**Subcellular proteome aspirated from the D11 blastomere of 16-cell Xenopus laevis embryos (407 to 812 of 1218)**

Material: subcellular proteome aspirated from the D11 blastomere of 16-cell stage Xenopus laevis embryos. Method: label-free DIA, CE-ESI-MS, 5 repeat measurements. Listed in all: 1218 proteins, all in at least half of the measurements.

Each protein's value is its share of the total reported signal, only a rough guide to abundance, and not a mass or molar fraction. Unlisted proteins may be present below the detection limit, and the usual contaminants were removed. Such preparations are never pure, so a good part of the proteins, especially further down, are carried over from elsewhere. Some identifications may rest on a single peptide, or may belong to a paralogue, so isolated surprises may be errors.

407. npepps.L (Aminopeptidase)	270 ppm
408. XELAEV_18015072mg (Nuclear distribution protein C homolog)	270 ppm
409. XELAEV_18005871mg (Annexin)	270 ppm
410. plin3.S (Perilipin)	270 ppm
411. XELAEV_18023581mg (Ubiquitin carboxyl-terminal hydrolase)	270 ppm
412. XELAEV_18032813mg (GTP-binding protein Rheb)	270 ppm
413. XELAEV_18029577mg (Nucleolin)	270 ppm
414. sars1.S (Seryl-tRNA synthetase)	270 ppm
415. shmt1.L (Serine hydroxymethyltransferase)	270 ppm
416. txnl1.S (MGC81675 protein)	260 ppm
417. kpna6.L (Importin subunit alpha)	260 ppm
418. eif2s3.L (Protein-synthesizing GTPase)	260 ppm
419. cd63l.L (Tetraspanin)	260 ppm
420. bzw1.L (W2 domain-containing protein)	260 ppm
421. psmb3.L (Proteasome subunit beta)	260 ppm
422. XELAEV_18026919mg (Adenylosuccinate synthetase)	260 ppm
423. ndufa9.L (MGC64316 protein)	260 ppm
424. dlat.L (Acetyltransferase component of pyruvate dehydrogenase complex)	260 ppm
425. mcm6.2.L (DNA replication licensing factor MCM6)	260 ppm
426. g3bp2.L (Ras GTPase-activating protein-binding protein 2 isoform X2)	260 ppm
427. XELAEV_18031991mg (DNA replication licensing factor MCM4)	260 ppm
428. dbi.L (Dbib protein)	260 ppm
429. slc25a13.L (MGC69168 protein)	260 ppm
430. pfn1.L (Profilin)	260 ppm
431. ywhae.S (14-3-3 protein epsilon)	250 ppm
432. dync1h1.L (Cytoplasmic dynein 1 heavy chain 1)	250 ppm
433. gnpda1.L (Glucosamine-6-phosphate isomerase)	250 ppm
434. XELAEV_18008952mg (Uncharacterized protein)	250 ppm
435. ugp2.L (UTP--glucose-1-phosphate uridylyltransferase)	250 ppm
436. XELAEV_18035213mg (Uncharacterized protein)	250 ppm
437. pdap1.S (MGC83035 protein)	250 ppm
438. srm.L (MGC83147 protein)	250 ppm
439. XELAEV_18046585mg (Dolichyl-diphosphooligosaccharide--protein glycosyltransferase subunit 2)	250 ppm
440. kpna7.L (Importin subunit alpha)	250 ppm
441. cdv3.L (Uncharacterized protein)	250 ppm
442. XELAEV_18036680mg (Thioredoxin domain-containing protein)	250 ppm
443. XELAEV_18022280mg (ADF-H domain-containing protein)	250 ppm
444. me2.S (Malic enzyme)	240 ppm
445. ndufb10.S (Complex I-PDSW)	240 ppm
446. ndufa8.L (NADH dehydrogenase [ubiquinone] 1 alpha subcomplex subunit 8)	240 ppm
447. cct4.S (T-complex protein 1 subunit delta)	240 ppm
448. cpne1.S (MGC82415 protein)	240 ppm
449. XELAEV_18031319mg (Protein disulfide-isomerase)	240 ppm
450. pld3.L (5'-3' exonuclease PLD3)	240 ppm
451. rab7a.L (Rab7-prov protein)	240 ppm
452. psmd6.L (26S proteasome non-ATPase regulatory subunit 6)	240 ppm
453. anxa1.2.S (Annexin)	240 ppm
454. qdpr.L (MGC115198 protein)	240 ppm
455. gdi2.S (Rab GDP dissociation inhibitor)	240 ppm
456. XELAEV_18029059mg (40S ribosomal protein S21)	240 ppm
457. XELAEV_18030618mg (Diadenosine tetraphosphate synthetase)	240 ppm
458. arpc5-c/arpc5-a (Actin-related protein 2/3 complex subunit 5-C)	240 ppm
459. XELAEV_18008414mg (AA_TRNA_LIGASE_II domain-containing protein)	240 ppm
460. cyc1.L (MGC116545 protein)	240 ppm
461. XELAEV_18023410mg (Glycogen debrancher)	230 ppm
462. OLA1 (Obg-like ATPase 1)	230 ppm
463. mcm5.L (DNA replication licensing factor MCM5)	230 ppm
464. XELAEV_18037955mg (Succinate dehydrogenase [ubiquinone] iron-sulfur subunit, mitochondrial)	230 ppm
465. XELAEV_18009751mg (Peptidase_M3 domain-containing protein)	230 ppm
466. acaa2.L (Acaa2-prov protein)	230 ppm
467. slc25a11.L (MGC154791 protein)	230 ppm
468. XELAEV_18009290mg (Complex I-KFYI)	230 ppm
469. XELAEV_18036837mg (Ornithine--oxo-acid aminotransferase)	230 ppm
470. XELAEV_18030252mg (Enoyl-CoA hydratase)	230 ppm
471. impdh1.L (Inosine-5'-monophosphate dehydrogenase)	230 ppm
472. myh9.S (Myosin-9)	230 ppm
473. fscn1.S (Fascin)	230 ppm
474. arpc3-a (Actin-related protein 2/3 complex subunit 3-A)	220 ppm
475. XELAEV_18000107mg (40S ribosomal protein S12)	220 ppm
476. prxl2b.L (Uncharacterized protein)	220 ppm
477. XELAEV_18004985mg (Ribose-5-phosphate isomerase)	220 ppm
478. msn.S (FERM domain-containing protein)	220 ppm
479. aifm1.L (Apoptosis-inducing factor 1, mitochondrial)	220 ppm
480. XELAEV_18035359mg (Chloride conductance regulatory protein ICln)	220 ppm
481. XELAEV_18005728mg (Serine/threonine-protein phosphatase)	220 ppm
482. rpl34.L (60S ribosomal protein L34)	220 ppm
483. cisd1.L (MGC114755 protein)	220 ppm
484. ppa2.S (Inorganic diphosphatase)	220 ppm
485. eif2s1.L (Eukaryotic translation initiation factor 2 subunit 1)	220 ppm
486. XELAEV_18013890mg (Uncharacterized protein)	220 ppm
487. XELAEV_18023999mg (Dolichyl-diphosphooligosaccharide--protein glycosyltransferase subunit 1)	220 ppm
488. pls3.S (Plastin-3)	220 ppm
489. LOC398175 (Peptidylprolyl isomerase)	220 ppm
490. prep.S (Prolyl endopeptidase)	220 ppm
491. cdc37.S (Hsp90 chaperone protein kinase-targeting subunit)	220 ppm
492. XELAEV_18011268mg (Complex I-B15)	220 ppm
493. XELAEV_18015656mg (Importin N-terminal domain-containing protein)	220 ppm
494. arhgdig.L (MGC69119 protein)	210 ppm
495. cap1.S (Adenylyl cyclase-associated protein)	210 ppm
496. XELAEV_18007461mg (Coronin)	210 ppm
497. nnt.L (Proton-translocating NAD(P)(+) transhydrogenase)	210 ppm
498. XELAEV_18017255mg (KOW domain-containing protein)	210 ppm
499. XELAEV_18011839mg (Pyruvate dehydrogenase E1 component subunit alpha)	210 ppm
500. XELAEV_18014432mg (Protein FAM162A isoform X1)	210 ppm
501. XELAEV_18023014mg (Proteasome subunit alpha type)	210 ppm
502. uqcr10.S (Complex III subunit 9)	210 ppm
503. cct2.L (CCT-beta)	210 ppm
504. XELAEV_18002634mg (Histone H2A)	210 ppm
505. XELAEV_18020930mg (Uncharacterized protein)	210 ppm
506. usp14.L (Ubiquitin carboxyl-terminal hydrolase)	210 ppm
507. XELAEV_18012624mg (Alpha-L-fucosidase)	210 ppm
508. immt.L (MICOS complex subunit MIC60)	210 ppm
509. ech1.L (Delta(3,5)-Delta(2,4)-dienoyl-CoA isomerase, mitochondrial)	210 ppm
510. XELAEV_18016934mg (75 kDa glucose-regulated protein)	210 ppm
511. XELAEV_18013111mg (Propanoyl-CoA:carbon dioxide ligase subunit alpha)	210 ppm
512. XELAEV_18023422mg (RNA 3'-terminal phosphate cyclase)	210 ppm
513. XELAEV_18011569mg (1,4-alpha-glucan branching enzyme)	210 ppm
514. ctsc.L (Cathepsin C)	210 ppm
515. mapre1.L (Microtubule-associated protein RP/EB family member 1)	210 ppm
516. rars1.S (Arginine--tRNA ligase, cytoplasmic)	210 ppm
517. fkbp1a.S (Peptidylprolyl isomerase)	200 ppm
518. XELAEV_18006921mg (Phosphoserine aminotransferase)	200 ppm
519. gsn.L (Actin-depolymerizing factor)	200 ppm
520. txnrd3.L (Thioredoxin-disulfide reductase)	200 ppm
521. h2ac1.S (Histone H2A)	200 ppm
522. XELAEV_18047136mg (Uncharacterized protein)	200 ppm
523. XELAEV_18013593mg (Uncharacterized protein)	200 ppm
524. eprs1.L (Bifunctional glutamate/proline--tRNA ligase)	200 ppm
525. eif3b.S (Eukaryotic translation initiation factor 3 subunit B)	200 ppm
526. XELAEV_18045256mg (UBC core domain-containing protein)	200 ppm
527. XELAEV_18015458mg (Thymosin beta)	200 ppm
528. hnrnpk.L (Heterogeneous nuclear ribonucleoprotein K)	200 ppm
529. XELAEV_18034851mg (small monomeric GTPase)	200 ppm
530. XELAEV_18006314mg (LRRcap domain-containing protein)	200 ppm
531. XELAEV_18016359mg (Alpha-1,3-glucosyltransferase)	200 ppm
532. XELAEV_18039228mg (Uncharacterized protein)	200 ppm
533. fech.L (Ferrochelatase)	200 ppm
534. XELAEV_18046862mg (PCI domain-containing protein)	190 ppm
535. XELAEV_18040643mg (Coatomer subunit alpha)	190 ppm
536. atp5pf.L (ATP synthase-coupling factor 6, mitochondrial)	190 ppm
537. XELAEV_18046891mg (40S ribosomal protein S11)	190 ppm
538. kpna2.S (Importin subunit alpha)	190 ppm
539. nap1l1.S (Nucleosome assembly protein 1-like 1-A isoform X1)	190 ppm
540. ndufa5.L (Complex I subunit B13)	190 ppm
541. actr3-b/actr3-a (Actin-related protein 3-B)	190 ppm
542. gamt.S (Guanidinoacetate N-methyltransferase)	190 ppm
543. gstk1.L (Glutathione S-transferase kappa)	190 ppm
544. XELAEV_18035916mg (Complex I-B9)	190 ppm
545. cyb5r3.L (NADH-cytochrome b5 reductase)	190 ppm
546. XELAEV_18045117mg (Uncharacterized protein)	190 ppm
547. sae1.L (ThiF domain-containing protein)	190 ppm
548. XELAEV_18047960mg (Formylglycinamide ribonucleotide amidotransferase)	190 ppm
549. XELAEV_18030627mg (Uncharacterized protein)	190 ppm
550. mgst3.S (MGC81800 protein)	190 ppm
551. XELAEV_18017664mg (Uncharacterized protein)	190 ppm
552. lsm14b.L (Uncharacterized protein)	190 ppm
553. psmd3.L (PCI domain-containing protein)	190 ppm
554. rrm2.1.L (Ribonucleoside-diphosphate reductase subunit M2)	180 ppm
555. XELAEV_18006748mg (UV excision repair protein RAD23)	180 ppm
556. XELAEV_18022105mg (60S acidic ribosomal protein P2)	180 ppm
557. eif4h.S (Eukaryotic translation initiation factor 4H)	180 ppm
558. krt8.1.L (IF rod domain-containing protein)	180 ppm
559. XELAEV_18040886mg (Proteasome subunit beta)	180 ppm
560. pc.1.L (Pyruvate carboxylase)	180 ppm
561. adrm1.L (Uncharacterized protein)	180 ppm
562. XELAEV_18023077mg (Uroporphyrinogen decarboxylase)	180 ppm
563. capza1.L (F-actin-capping protein subunit alpha)	180 ppm
564. ndufs4.L (NADH dehydrogenase [ubiquinone] iron-sulfur protein 4, mitochondrial)	180 ppm
565. MTAP (S-methyl-5'-thioadenosine phosphorylase)	180 ppm
566. cbr1.1.L (Carbonyl reductase (NADPH))	180 ppm
567. lpp.L (LIM domain containing preferred translocation partner in lipoma L homeolog isoform X1)	180 ppm
568. ppil1.L (Peptidyl-prolyl cis-trans isomerase)	180 ppm
569. phb.S (Prohibitin)	180 ppm
570. XELAEV_18042470mg (Valine--tRNA ligase)	180 ppm
571. ndufb5.L (Complex I-SGDH)	180 ppm
572. XELAEV_18035488mg (Uncharacterized protein)	180 ppm
573. cars1.S (Cysteinyl-tRNA synthetase)	180 ppm
574. rps5.L (Ribosomal_S7 domain-containing protein)	180 ppm
575. eif3d.S (Eukaryotic translation initiation factor 3 subunit D)	180 ppm
576. XELAEV_18004235mg (Uncharacterized protein)	180 ppm
577. hnrnpdl.L (Uncharacterized protein)	180 ppm
578. XELAEV_18022201mg (Peroxiredoxin-5)	170 ppm
579. kars1.S (Lysine--tRNA ligase)	170 ppm
580. mri1.L (Methylthioribose-1-phosphate isomerase)	170 ppm
581. XELAEV_18030711mg (Pitrilysin metalloproteinase 1)	170 ppm
582. atp5po.S (ATP synthase subunit O, mitochondrial)	170 ppm
583. XELAEV_18042878mg (Uncharacterized protein)	170 ppm
584. XELAEV_18033191mg (Uncharacterized protein)	170 ppm
585. XELAEV_18012344mg (RNA helicase)	170 ppm
586. uqcrq.S (Complex III subunit 8)	170 ppm
587. pdia6.S (Protein disulfide-isomerase A6)	170 ppm
588. ndufa12.S (NADH dehydrogenase [ubiquinone] 1 alpha subcomplex subunit 12)	170 ppm
589. hars2.L (Histidine--tRNA ligase)	170 ppm
590. XELAEV_18046282mg (MSP domain-containing protein)	170 ppm
591. rpa3.L (LOC495401 protein)	170 ppm
592. XELAEV_18008548mg (Transitional endoplasmic reticulum ATPase)	170 ppm
593. atp6v1e1.S (V-type proton ATPase subunit E 1)	170 ppm
594. pklr.S (Pyruvate kinase)	170 ppm
595. rpls3-b (DNA-(apurinic or apyrimidinic site) lyase)	170 ppm
596. atp6v1h.L (V-type proton ATPase subunit H)	170 ppm
597. XELAEV_18024004mg (Coatomer subunit gamma)	170 ppm
598. eif3e.S (Eukaryotic translation initiation factor 3 subunit E)	160 ppm
599. XELAEV_18023987mg (DNA replication licensing factor MCM2)	160 ppm
600. XELAEV_18036419mg (F-actin-capping protein subunit beta)	160 ppm
601. ndrg2.S (Protein NDRG2)	160 ppm
602. XELAEV_18022257mg (Uncharacterized protein)	160 ppm
603. rpa2.L (RPA_C domain-containing protein)	160 ppm
604. eif2s3.S (Protein-synthesizing GTPase)	160 ppm
605. ndufa4.L (MGC80253 protein)	160 ppm
606. ldhb.L (L-lactate dehydrogenase)	160 ppm
607. eif3f.S (Eukaryotic translation initiation factor 3 subunit F)	160 ppm
608. st13.S (MGC78939 protein)	160 ppm
609. XELAEV_18031021mg (Uncharacterized protein)	160 ppm
610. anxa4.L (Annexin)	160 ppm
611. rpl12.S (60S ribosomal protein L12)	160 ppm
612. glud1.L (Glutamate dehydrogenase)	160 ppm
613. pa2g4.S (Pa2g4 protein)	160 ppm
614. clpp.L (ATP-dependent Clp protease proteolytic subunit)	160 ppm
615. metap1.L (Methionine aminopeptidase)	160 ppm
616. aldh9a1.S (MGC52697 protein)	160 ppm
617. septin2.L (Septin-type G domain-containing protein)	160 ppm
618. XELAEV_18044360mg (Component 3 of promoter of RISC)	160 ppm
619. XELAEV_18018480mg (Eukaryotic translation initiation factor 3 30 kDa subunit)	160 ppm
620. XELAEV_18044625mg (Uncharacterized protein)	160 ppm
621. XELAEV_180187931mg (Voltage-dependent anion-selective channel protein 3)	160 ppm
622. XELAEV_18022237mg (GB1/RHD3-type G domain-containing protein)	160 ppm
623. XELAEV_180380572mg (26S proteasome AAA-ATPase subunit RPT3)	160 ppm
624. copg1.S (Coatomer subunit gamma)	160 ppm
625. atp5f1d.S (ATP synthase F1 subunit delta)	160 ppm
626. gcn1.L (EIF-2-alpha kinase activator GCN1)	160 ppm
627. XELAEV_18036929mg (ARP1 actin related protein 1 homolog A L homeolog)	150 ppm
628. arpc4 (Actin-related protein 2/3 complex subunit 4)	150 ppm
629. endoul.L (Protein endoU)	150 ppm
630. pdcd6ip.L (LOC398095 protein)	150 ppm
631. tubb6.L (Tubulin beta chain)	150 ppm, seen in 3 of 5
632. cpne1.L (MGC68823 protein)	150 ppm
633. psmf1.L (Proteasome inhibitor PI31 subunit)	150 ppm
634. myl12b.S (Myosin regulatory light chain 2, smooth muscle Minor isoform)	150 ppm
635. aldh7a1.S (Aldehyde dehydrogenase (NAD(+)))	150 ppm
636. eftud2.L (116 kDa U5 small nuclear ribonucleoprotein component)	150 ppm
637. rps15.S (40S ribosomal protein S15)	150 ppm
638. XELAEV_18032049mg (Ras-related protein Rab-2A)	150 ppm
639. anxa5.S (Annexin)	150 ppm
640. fkbp3.L (Peptidylprolyl isomerase)	150 ppm
641. arpp19.L (Uncharacterized protein)	150 ppm
642. mtarc1.L (MOSC domain-containing protein)	150 ppm
643. XELAEV_18042456mg (BCL2-associated athanogene 6)	150 ppm
644. XELAEV_18009125mg (Arachidonate--CoA ligase)	150 ppm
645. mcm3.L (DNA replication licensing factor MCM3)	150 ppm
646. XB22169562.L (CMD domain-containing protein)	150 ppm
647. XELAEV_18028048mg (Protein disulfide-isomerase A6)	150 ppm
648. copz1.L (Coatomer subunit zeta)	150 ppm
649. XELAEV_18037826mg (Uncharacterized protein)	150 ppm
650. psmb7.L (Proteasome subunit beta)	150 ppm
651. XELAEV_18004924mg (Sepiapterin reductase)	150 ppm
652. mthfd1l.L (Formate--tetrahydrofolate ligase)	150 ppm
653. XELAEV_18033084mg (3-hydroxyisobutyrate dehydrogenase)	150 ppm
654. XELAEV_18012789mg (DUF1907 domain-containing protein)	150 ppm
655. hibch.L (3-hydroxyisobutyryl-CoA hydrolase, mitochondrial)	150 ppm
656. XELAEV_18012175mg (Importin N-terminal domain-containing protein)	150 ppm
657. XELAEV_18026404mg (Histone H4)	150 ppm
658. aldh18a1.L (Delta-1-pyrroline-5-carboxylate synthase)	140 ppm
659. XELAEV_18023071mg (Alcohol dehydrogenase (NADP(+)))	140 ppm
660. tyrp1.L (Tyrp1-prov protein)	140 ppm
661. XELAEV_18020537mg (Isocitrate dehydrogenase)	140 ppm
662. XELAEV_18002389mg (S-formylglutathione hydrolase)	140 ppm
663. pter.L (Parathion hydrolase-related protein)	140 ppm
664. amdhd1.L (Amidohydrolase domain-containing protein 1)	140 ppm
665. yars1.L (Tyrosine--tRNA ligase)	140 ppm
666. hagh.L (Lactamase_B domain-containing protein)	140 ppm
667. SUCLG1 (Succinate--CoA ligase)	140 ppm
668. XELAEV_18012424mg (Uncharacterized protein)	140 ppm
669. prkra.L (Uncharacterized protein)	140 ppm
670. tpt1.L (TCTP domain-containing protein)	140 ppm
671. XELAEV_18008384mg (Threonyl-tRNA synthetase)	140 ppm
672. set.S (TAF-Ibeta1)	140 ppm
673. XELAEV_18025864mg (H15 domain-containing protein)	140 ppm
674. hdlbp.L (Vigilin)	140 ppm
675. XELAEV_18047894mg (D-3-phosphoglycerate dehydrogenase)	140 ppm
676. XELAEV_18023070mg (SHNi-TPR domain-containing protein)	140 ppm
677. capns2.L (Calcium-activated neutral proteinase small subunit)	140 ppm
678. XELAEV_18039061mg (HELP domain-containing protein)	140 ppm
679. myh10.S (Myosin, heavy chain 10, Non-muscle S homeolog isoform X1)	140 ppm, seen in 4 of 5
680. gmps.L (Glutamine amidotransferase)	140 ppm
681. rab14.L (Ras-related protein Rab-14)	140 ppm
682. mcts1.S (Malignant T-cell-amplified sequence)	140 ppm
683. rps6ka3.L (Ribosomal protein S6 kinase)	140 ppm
684. sucla2.S (Succinate--CoA ligase)	140 ppm
685. fkbp2.L (Peptidylprolyl isomerase)	140 ppm
686. MCM7 (DNA replication licensing factor MCM7)	140 ppm
687. XELAEV_18028861mg (Uncharacterized protein)	140 ppm
688. mpst.L (Thiosulfate sulfurtransferase isoform X1)	140 ppm
689. idh3a.L (Isocitrate dehydrogenase)	140 ppm
690. PAFAH1B1 (Lissencephaly-1 homolog)	140 ppm
691. XELAEV_18013442mg (Uncharacterized protein)	140 ppm
692. XELAEV_18005061mg (Fibrinogen C-terminal domain-containing protein)	130 ppm
693. cct6a.S (MGC81949 protein)	130 ppm
694. cirbp.L (RRM domain-containing protein)	130 ppm
695. rpl37a.L (60S ribosomal protein L37a isoform X3)	130 ppm
696. nqo1.L (Flavodoxin_2 domain-containing protein)	130 ppm
697. XELAEV_18016078mg (IF rod domain-containing protein)	130 ppm
698. qars1.L (Glutaminyl-tRNA synthetase)	130 ppm
699. dhdh-like.1.L (Uncharacterized protein)	130 ppm
700. acly.S (ATP-citrate synthase)	130 ppm
701. XELAEV_18041759mg (Uncharacterized protein)	130 ppm
702. ywhag.L (14_3_3 domain-containing protein)	130 ppm
703. ubxn1.S (Uncharacterized protein)	130 ppm
704. XB5885669.L (Methyltransf_11 domain-containing protein)	130 ppm
705. XELAEV_18043110mg (IF rod domain-containing protein)	130 ppm, seen in 4 of 5
706. lars1.L (Leucyl-tRNA synthetase)	130 ppm
707. eif3g.S (Eukaryotic translation initiation factor 3 subunit G)	130 ppm
708. ddb1.S (DNA damage-binding protein 1)	130 ppm
709. ssb.L (Ssb-b protein)	130 ppm
710. cox6c.S (MGC83130 protein)	130 ppm
711. cox5b.2.L (Cytochrome c oxidase polypeptide Vb)	130 ppm
712. actn4.L (Uncharacterized protein LOC734930 isoform X5)	130 ppm
713. XELAEV_18017507mg (60S ribosomal protein L18a)	130 ppm
714. septin9.L (Septin-type G domain-containing protein)	130 ppm
715. XELAEV_18005222mg (E2 ubiquitin-conjugating enzyme)	130 ppm
716. ppp2ca.S (Serine/threonine-protein phosphatase)	130 ppm
717. hyou1.L (Hypoxia up-regulated protein 1)	130 ppm
718. XELAEV_18018119mg (Polyol dehydrogenase)	130 ppm
719. txndc5.S (Thioredoxin domain-containing protein 5)	130 ppm
720. anxa3.S (Annexin)	130 ppm
721. XELAEV_18005359mg (Arachidonate--CoA ligase)	130 ppm
722. pebp1.2.S (MGC84633 protein)	130 ppm
723. sdhc.S (Succinate dehydrogenase cytochrome b560 subunit, mitochondrial)	130 ppm
724. ctsa.L (Carboxypeptidase)	130 ppm
725. CIAPIN1 (Anamorsin)	130 ppm
726. XELAEV_18043651mg (Non-specific serine/threonine protein kinase)	120 ppm
727. XELAEV_18038536mg (Uncharacterized protein)	120 ppm
728. myl9.S (MGC81583 protein)	120 ppm
729. XELAEV_180372601mg (Thioredoxin domain-containing protein)	120 ppm
730. XELAEV_18011729mg (Replication protein A subunit)	120 ppm
731. lsm6.L (MGC85411 protein)	120 ppm
732. XELAEV_18014742mg (RNA helicase)	120 ppm
733. gamt.L (Guanidinoacetate N-methyltransferase)	120 ppm
734. pcbp3.S (poly(RC) binding protein 3 S homeolog isoform X1)	120 ppm
735. cops4.L (COP9 signalosome complex subunit 4)	120 ppm
736. ipo7.S (MGC79934 protein)	120 ppm
737. ap2m1.L (MHD domain-containing protein)	120 ppm
738. XELAEV_18024537mg (Uncharacterized protein)	120 ppm
739. XELAEV_18003479mg (Uncharacterized protein)	120 ppm
740. hat1.L (Histone acetyltransferase type B catalytic subunit)	120 ppm
741. aldh6a1.S (Aldedh domain-containing protein)	120 ppm
742. tsnax.S (MGC64311 protein)	120 ppm, seen in 4 of 5
743. naga.L (Alpha-galactosidase)	120 ppm
744. XELAEV_18047924mg (P-type domain-containing protein)	120 ppm
745. XELAEV_18018679mg (Serine/threonine-protein phosphatase 2A 55 kDa regulatory subunit B)	120 ppm, seen in 4 of 5
746. XELAEV_18013932mg (Ribonucleoside-diphosphate reductase)	120 ppm
747. rpl5.L (Rpl5-b protein)	120 ppm
748. XELAEV_18014447mg (Complex I-B15)	120 ppm
749. XELAEV_18022223mg (Ubiquitin thioesterase)	120 ppm
750. fscn1.L (Fascin)	120 ppm
751. XELAEV_18038957mg (3Beta_HSD domain-containing protein)	120 ppm
752. metap1.S (Methionine aminopeptidase)	120 ppm
753. XELAEV_18029543mg (26S proteasome non-ATPase regulatory subunit 2)	120 ppm
754. XELAEV_18026695mg (Superoxide dismutase)	120 ppm
755. idh1.L (Isocitrate dehydrogenase)	120 ppm
756. XELAEV_18038011mg (Dolichyl-diphosphooligosaccharide--protein glycosyltransferase 48 kDa subunit)	120 ppm
757. kpna2.L (Importin subunit alpha)	120 ppm, seen in 4 of 5
758. ppib.L (Peptidyl-prolyl cis-trans isomerase)	110 ppm
759. ahcy.L (Adenosylhomocysteinase)	110 ppm
760. pisd.L (Phosphatidylserine decarboxylase proenzyme, mitochondrial)	110 ppm
761. XELAEV_18037616mg (V-SNARE coiled-coil homology domain-containing protein)	110 ppm
762. rpl4.S (Rpl4-b protein)	110 ppm
763. clic1.S (Chloride intracellular channel protein)	110 ppm
764. tcp1.L (CCT-alpha)	110 ppm
765. XELAEV_18029965mg (Non-specific serine/threonine protein kinase)	110 ppm
766. XELAEV_18041159mg (Apoptosis regulatory protein Siva)	110 ppm
767. jpt1.S (HN1 protein)	110 ppm
768. arpp19.S (Uncharacterized protein)	110 ppm
769. XELAEV_18024227mg (Stress-induced-phosphoprotein 1)	110 ppm
770. XELAEV_18002543mg (Histone H3)	110 ppm
771. XELAEV_18019900mg (Uncharacterized protein)	110 ppm
772. dtymk.S (dTMP kinase)	110 ppm
773. XELAEV_18046000mg (Polyadenylate-binding protein)	110 ppm
774. XELAEV_18007690mg (Mitogen-activated protein kinase)	110 ppm
775. sf3b3.L (Splicing factor 3B subunit 3)	110 ppm
776. XELAEV_18030520mg (Complex I-PDSW)	110 ppm
777. acadvl.L (Very long-chain specific acyl-CoA dehydrogenase, mitochondrial)	110 ppm
778. lsm2.L (U6 snRNA-associated Sm-like protein LSm2)	110 ppm
779. XELAEV_18016069mg (RRM domain-containing protein)	110 ppm
780. XELAEV_18039051mg (Serine/threonine-protein phosphatase)	110 ppm
781. suclg2.L (Succinate--CoA ligase)	110 ppm
782. XELAEV_18042649mg (Uncharacterized protein)	110 ppm
783. pgrmc2.S (MGC131268 protein)	100 ppm
784. XELAEV_18025208mg (Kinesin-like protein)	100 ppm, seen in 4 of 5
785. XELAEV_18039734mg (Uncharacterized protein)	100 ppm
786. XELAEV_18021041mg (ADP-ribosylation factor-like protein 8B-A)	100 ppm
787. rtcb.S (RNA-splicing ligase RtcB homolog)	100 ppm
788. XELAEV_18047636mg (Uncharacterized protein)	100 ppm
789. XELAEV_180381003mg (Uncharacterized protein)	100 ppm
790. glrx3.L (Thioredoxin domain-containing protein)	100 ppm
791. XELAEV_18003734mg (NADH5_C domain-containing protein)	100 ppm
792. capn11.L (MGC68756 protein)	100 ppm
793. asl.L (Argininosuccinate lyase)	100 ppm
794. XELAEV_18045507mg (Pribosyltran_N domain-containing protein)	100 ppm
795. ndufa2.L (NADH dehydrogenase [ubiquinone] 1 alpha subcomplex subunit 2)	100 ppm
796. XELAEV_18039054mg (Small nuclear ribonucleoprotein Sm D2)	100 ppm
797. XELAEV_18006250mg (Uncharacterized protein)	100 ppm
798. XELAEV_18020166mg (Voltage-dependent anion-selective channel protein 3)	100 ppm
799. XELAEV_18011545mg (Coproporphyrinogen oxidase)	100 ppm
800. rpl30.L (60S ribosomal protein L30)	100 ppm
801. XELAEV_18019686mg (2-deoxy-D-ribose 5-phosphate aldolase)	100 ppm
802. XELAEV_18025750mg (Isoleucyl-tRNA synthetase)	100 ppm
803. timm13.L (Mitochondrial import inner membrane translocase subunit)	100 ppm
804. XELAEV_18010215mg (Proteasome activator complex subunit 2)	99 ppm
805. XELAEV_18022464mg (Nuclear pore complex protein Nup93)	98 ppm
806. pycr3.L (Pyrroline-5-carboxylate reductase)	98 ppm
807. coq6.L (Ubiquinone biosynthesis monooxygenase COQ6, mitochondrial)	97 ppm, seen in 4 of 5
808. XELAEV_18022607mg (Dihydroorotate dehydrogenase (quinone), mitochondrial)	97 ppm
809. eif3l.L (Eukaryotic translation initiation factor 3 subunit L)	97 ppm
810. sccpdh.2.L (MGC84136 protein)	97 ppm
811. arcn1.L (Coatomer subunit delta)	97 ppm
812. snrpg.L (Small nuclear ribonucleoprotein G)	96 ppm